Small molecules detected in skeletal muscle of young male C57BL/6N mice by GC-TOF mass spectrometry

Skeletal muscle was taken from young male C57BL/6N mice, under 15 months old, that had been perfused before tissue collection, and was then flash frozen. Polar and lipophilic small molecules were extracted in acetonitrile, isopropanol and water, chemically derivatized, and identified by gas chromatography with time-of-flight mass spectrometry. The samples served as the young reference group in a study of how metabolism and physical function change across the mouse lifespan.

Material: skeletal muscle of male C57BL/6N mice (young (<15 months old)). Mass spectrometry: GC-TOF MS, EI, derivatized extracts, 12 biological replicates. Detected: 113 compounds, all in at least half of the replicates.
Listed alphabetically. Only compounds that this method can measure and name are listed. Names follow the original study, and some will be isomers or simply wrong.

- 1,5-Anhydroglucitol
- 2,5-Dihydroxypyrazine
- 2-Hydroxyglutaric acid
- 3-Hydroxybutyric acid
- 3-Phosphoglyceric acid
- 4-Aminobutyric acid
- Alanine
- alpha-Tocopherol
- Aminomalonic acid
- AMP
- Arabitol
- Arachidic acid
- Arachidonic acid
- Asparagine
- Aspartic acid
- Behenic acid
- Benzoic acid
- beta-Alanine
- Capric acid
- Cholesterol
- Citric acid
- Creatinine
- Cysteine
- Docosahexaenoic acid
- Erythritol
- Ethanolamine
- Fructose
- Fructose 1-phosphate
- Fructose 6-phosphate
- Fumaric acid
- Galactonic acid
- Glucose
- Glucose 1-phosphate
- Glucose 6-phosphate
- Glutamic acid
- Glutamine
- Glutathione
- Glyceric acid
- Glycerol
- Glycerol 3-phosphate
- Glycine
- Glycolic acid
- Gondoic acid
- Heptadecanoic acid
- Hexitol
- Hexose
- Hexose 6-phosphate
- Hypoxanthine
- Inosine
- Inosine monophosphate
- Inositol 4-phosphate
- Isoleucine
- Isothreonic acid
- Lactamide
- Lactic acid
- Lauric acid
- Leucine
- Linoleic acid
- Lysine
- Lyxitol
- Malic acid
- Maltose
- Mannitol
- Mannose
- Methionine
- Methionine sulfoxide
- MG 16:0
- MG 18:0
- MG 18:1
- myo-Inositol
- Myristic acid
- N-Acetylaspartic acid
- Nicotinamide
- Nonadecanoic acid
- Octadecanol
- Oleic acid
- Ornithine
- Oxalic acid
- Palmitic acid
- Palmitoleic acid
- Pantothenic acid
- Parabanic acid
- Pelargonic acid
- Pentadecanoic acid
- Phenylalanine
- Phosphate
- Phosphoenolpyruvic acid
- Phosphoethanolamine
- Proline
- Pyroglutamic acid
- Pyrophosphate
- Ribitol
- Ribonic acid
- Ribose
- Serine
- Sorbitol
- Squalene
- Stearic acid
- Succinic acid
- Taurine
- Threonic acid
- Threonine
- trans-4-Hydroxyproline
- Tryptophan
- Tyrosine
- Uracil
- Urea
- Uric acid
- Uridine
- Valine
- Xanthine
- Xylitol
- Xylulose

The list covers core energy metabolism in muscle: glycolytic intermediates such as glucose 6-phosphate, 3-phosphoglyceric acid, phosphoenolpyruvic acid and lactic acid, the TCA-cycle acids citric, succinic, fumaric and malic acid, and purine breakdown products including inosine monophosphate, inosine, hypoxanthine and xanthine. Taurine, glutathione, amino acids and free fatty acids are also detected.